## PF3D7_1323700 – Glideosome associated protein with multiple membrane spans 1 in Plasmodium falciparum

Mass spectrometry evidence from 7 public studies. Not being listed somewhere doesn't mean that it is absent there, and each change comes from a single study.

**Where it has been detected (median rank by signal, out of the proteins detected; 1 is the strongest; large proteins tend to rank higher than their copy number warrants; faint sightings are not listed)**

- cultured cells; #410 of 3800 (2 studies, 380 to 430)
- cultured cells (Plasmodium falciparum with Homo sapiens); #420 of 2500 (1 study)
- gametocytes; #860 of 4300 (1 study)
- stage V gametocytes; #1000 of 2300 (1 study)
- asexual blood stage (Plasmodium falciparum with Homo sapiens); #3700 of 5900 (1 study)

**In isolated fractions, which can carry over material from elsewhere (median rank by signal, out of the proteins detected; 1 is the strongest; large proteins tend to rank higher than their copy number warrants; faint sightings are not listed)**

- gametocytes, 25-35% sucrose fraction; #75 of 1600 (1 study)
- gametocytes, 35-45% sucrose fraction; #230 of 1700 (1 study)
- gametocytes, 45-60% sucrose fraction; #320 of 1700 (1 study)

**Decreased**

- GD1 knockout vs wild type, day 5, in Plasmodium falciparum gametocytes in cultured human red blood cells: 1.6× (n=5)

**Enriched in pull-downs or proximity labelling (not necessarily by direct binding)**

- PhIL1-BirA-GFP with biotin vs wild-type 3D7 with biotin, in streptavidin pull-downs from Plasmodium falciparum PfPhIL1-BirA-GFP blood-stage parasites vs streptavidin pull-downs from Plasmodium falciparum 3D7 blood-stage parasites: 4.6× (n=2)
- PhIL1-BirA-GFP with biotin vs wild-type 3D7 with biotin, in streptavidin pull-downs from Plasmodium falciparum PfPhIL1-BirA-GFP blood-stage parasites, biotinylated peptide eluate vs streptavidin pull-downs from Plasmodium falciparum 3D7 blood-stage parasites, biotinylated peptide eluate: 5.4× (n=2)